## Sus scrofa HTATSF1 – HIV-1 Tat specific factor 1

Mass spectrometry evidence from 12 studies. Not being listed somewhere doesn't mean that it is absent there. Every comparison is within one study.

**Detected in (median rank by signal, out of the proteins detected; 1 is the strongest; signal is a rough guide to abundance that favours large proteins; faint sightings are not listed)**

- granulosa cells	#990 of 3700 (2 studies, 510 to 1500)
- endometrium	#1300 of 5100 (1 study)
- lung	#2100 of 6100 (1 study)
- peripheral blood mononuclear cells	#1500 of 2800 (1 study)
- left atrium	#2100 of 5200 (1 study)
- right atrium	#2200 of 5200 (1 study)
- right ventricle	#2200 of 5000 (1 study)
- left ventricle	#2200 of 5000 (1 study)
- pancreatic ductal organoids	#2900 of 8300 (1 study)
- anterior pituitary cells	#2600 of 6400 (1 study)
- liver	#2600 of 5600 (1 study)
- pancreas	#2800 of 6500 (2 studies, 2400 to 3200)
- lung	#2900 of 4600 (1 study)